# Homo sapiens TRPA1 Transient receptor potential cation channel subfamily A member 1

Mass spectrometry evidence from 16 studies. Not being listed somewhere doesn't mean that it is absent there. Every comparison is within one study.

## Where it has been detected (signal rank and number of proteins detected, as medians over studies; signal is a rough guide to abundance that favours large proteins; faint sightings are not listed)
* MRC-5 cells; rank 320 of 5900 (1 study)
* MRC-5 cells (Homo sapiens with Simian adenovirus Y25 with Severe acute respiratory syndrome coronavirus 2); rank 560 of 5900 (1 study)
* tumor pericytes; rank 960 of 5600 (1 study)
* trophectoderm stem cells; rank 1200 of 3000 (1 study)
* monocytes; rank 1700 of 3900 (1 study)
* mesenchymal stem cells; rank 2600 of 6800 (1 study)
* MFM223 and MDA-MB-231 cells; rank 3200 of 6900 (1 study)
* TIG-3 cells; rank 4400 of 6700 (1 study)
* placenta barrier model; rank 4700 of 7000 (1 study)
* cholangiocytes; rank 4900 of 7500 (1 study)

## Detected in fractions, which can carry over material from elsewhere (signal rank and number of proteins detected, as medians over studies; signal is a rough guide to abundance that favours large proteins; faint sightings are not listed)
* trophectoderm stem cells, extracellular vesicles; rank 75 of 2300 (1 study)
* trophectoderm stem cells, cell surface; rank 180 of 1000 (1 study)
* trophectoderm stem cells, nanovesicles; rank 360 of 2100 (1 study)
* IMR-90 cells, lysosomes; rank 290 of 1300 (1 study)
* MRC-5 cells, membranes; rank 500 of 2800 (1 study)
* myoblasts, membranes; rank 530 of 3000 (1 study)
* fibroblasts, organelles (Homo sapiens with Murine respirovirus); rank 1600 of 6700 (1 study)

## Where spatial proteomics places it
* plasma membrane; MRC-5 cells, HFFF2 cells, fibroblasts

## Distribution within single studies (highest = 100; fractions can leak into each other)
* fractions of trophectoderm stem cells: extracellular vesicles 100, nanovesicles 12, whole 3

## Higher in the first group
* Sendai virus infection vs uninfected [subcellular fractions of human fibroblast cells]: 4.9x (n=3)
* replicative senescent vs proliferative [NP-40-insoluble fraction of human IMR90 lung fibroblasts]: 2.1x (n=4)
* replicative senescent vs proliferative, both ATP-supplemented [NP-40-insoluble fraction of human IMR90 lung fibroblasts]: 1.8x (n=4)
* serum starvation (0.01% FBS, 1 day) vs complete medium [proliferative early-passage human IMR90 lung fibroblasts]: 3.9x (n=3)

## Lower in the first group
* DMAG-17 (3 days) vs untreated [proliferative early-passage human IMR90 lung fibroblasts]: quantified only in untreated (n=3)
* aging vs control [human WI-38 fibroblast cells]: 2.7x

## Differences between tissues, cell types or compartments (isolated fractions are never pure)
* extruded nanovesicles vs whole cell lysate [Homo sapiens trophectoderm stem cells]: 3.5x higher (n=5)
* extracellular vesicles vs whole cell lysate [Homo sapiens trophectoderm stem cells]: 38x higher (n=6)